# Saccharomyces cerevisiae SEC53 (Phosphomannomutase)

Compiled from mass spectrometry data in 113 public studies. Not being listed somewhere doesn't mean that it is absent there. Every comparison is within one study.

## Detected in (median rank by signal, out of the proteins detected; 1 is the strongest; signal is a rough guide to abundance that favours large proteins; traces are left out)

cultured cells: no. 200 of 2800 (96 studies, middle half 150 to 260)
colonies: no. 300 of 2500 (1 study)
meiotic cells: no. 390 of 2600 (1 study)
yeast bread (Triticum aestivum with Saccharomyces cerevisiae): no. 730 of 1400 (1 study)

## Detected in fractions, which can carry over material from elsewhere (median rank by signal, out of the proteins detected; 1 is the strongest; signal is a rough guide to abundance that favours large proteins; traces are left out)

cultured cells, nucleus: no. 130 of 3400 (2 studies, 50 to 200)
cultured cells, cytosol: no. 130 of 2600 (1 study)
cultured cells, soluble fraction: no. 130 of 2200 (4 studies, 90 to 290)
cultured cells, monosome fraction F1: no. 140 of 1000 (1 study)
cultured cells, polysome fraction F2 (disomes): no. 150 of 920 (1 study)
cultured cells, 12,000 g pellet: no. 320 of 3600 (1 study)
cultured cells, polysome fraction F3: no. 160 of 840 (1 study)
cultured cells, vacuolar membrane: no. 280 of 2600 (1 study)
cultured cells, chromatin: no. 360 of 4300 (2 studies, 190 to 530)
cultured cells, insoluble fraction: no. 310 of 3000 (2 studies, 220 to 400)
cultured cells, 24,000 g pellet: no. 340 of 3400 (1 study)
cultured cells, heavy polysome fraction F5: no. 160 of 680 (1 study)
cultured cells, polysome fraction F4: no. 170 of 810 (1 study)
cultured cells, 3,000 g pellet: no. 400 of 3900 (1 study)
cultured cells, 6,000 g pellet: no. 410 of 4000 (1 study)
cultured cells, 1,000 g pellet: no. 420 of 3900 (1 study)
cultured cells, vacuoles: no. 320 of 1200 (2 studies, 310 to 320)
cultured cells, ribosomes: no. 450 of 1900 (1 study)
cultured cells, 78,000 g pellet: no. 710 of 2800 (1 study)
cultured cells, mitochondria: no. 740 of 3000 (3 studies, 440 to 780)

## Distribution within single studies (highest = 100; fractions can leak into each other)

fractions of cultured cells: whole 100, crude membranes 12, carbonate-washed membranes 8, ER membranes, Rtn1 immunoisolation 7
fractions of cultured cells: cytosol 100, 3,000 g pellet 25, 1,000 g pellet 22, 12,000 g pellet 20, down to 78,000 g pellet 5

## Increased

12 °C vs 30 °C — Saccharomyces cerevisiae bioethanol strain Ethanol Red grown in anaerobic glucose-limited chemostats — 3.5× (n=3)
Zeocin vs untreated, in wild-type cells — chromatin fraction of alpha-factor G1-arrested Saccharomyces cerevisiae cells — 1.4× (n=3)
42 °C for 60 min vs 25 °C, wild type — Saccharomyces cerevisiae cells — 1.7× (n=3)
42 °C for 60 min vs 25 °C, Hsf1-depleted Msn2/4-deleted cells — Saccharomyces cerevisiae cells — 2.9× (n=3)
37 °C for 60 min vs 25 °C, Hsf1-depleted Msn2/4-deleted cells — Saccharomyces cerevisiae cells — 2.2× (n=3)
Hsf1 depletion with Msn2/Msn4 deletion vs wild type, at 37 °C for 60 min — Saccharomyces cerevisiae cells — 2.3× (n=3); this study has 2 more such comparisons

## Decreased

46 °C for 10 min vs 25 °C — soluble fraction of Saccharomyces cerevisiae cultures — 2× (n=3)
46 °C for 30 min vs 25 °C — soluble fraction of Saccharomyces cerevisiae cultures — 6.5× (n=3)
41°C for 4 h vs 25°C, in wild-type — Saccharomyces cerevisiae BY4741 cells grown in YPD — 2.3× (n=3)
ethanol vs glucose as carbon source, wild type — Saccharomyces cerevisiae cells — 1.9× (n=4)
oleate vs glucose as carbon source — whole cells of Saccharomyces cerevisiae strain BY4741 — 1.5× (n=4)

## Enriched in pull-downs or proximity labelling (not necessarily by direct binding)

Phb2-FLAG pull-down vs untagged wild-type control, LDS elution — anti-FLAG pull-downs from lysed mitochondria of Saccharomyces cerevisiae — quantified only in Phb2-FLAG (n=3)

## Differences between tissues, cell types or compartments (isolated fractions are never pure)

pellet vs supernatant fraction, unstressed — high-speed sedimentation fractions of cross-linked lysate of Saccharomyces cerevisiae cells expressing Myc-tagged Tpk3 — 7.8× lower (n=3)
Elo3-isolated ER membranes vs whole cell lysate — Saccharomyces cerevisiae cells expressing Elo3 bait grown in SCD complete medium — 7.8× lower (n=3)
Rtn1-isolated ER membranes vs whole cell lysate — Saccharomyces cerevisiae cells expressing Rtn1 bait grown in SCD complete medium — 6× lower (n=3)

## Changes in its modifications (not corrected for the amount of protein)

S144 phosphorylation (P07283): 8 days of starvation vs exponential growth, both untreated — Saccharomyces cerevisiae cells grown in SD medium — quantified only in day 8 untreated (n=3)
S2 phosphorylation (P07283): 8 days of starvation vs exponential growth, both untreated — Saccharomyces cerevisiae cells grown in SD medium — quantified only in day 8 untreated (n=3)
S2 phosphorylation (P07283): starvation vs exponential growth — Saccharomyces cerevisiae BY4741 cells — 5× higher (n=2)
S240 phosphorylation (P07283): 8 days of starvation vs exponential growth, both untreated — Saccharomyces cerevisiae cells grown in SD medium — 4.9× higher (n=3)
S240 phosphorylation (P07283): heat shock vs exponential growth, both untreated — Saccharomyces cerevisiae cells grown in SD medium — 2.1× higher (n=3)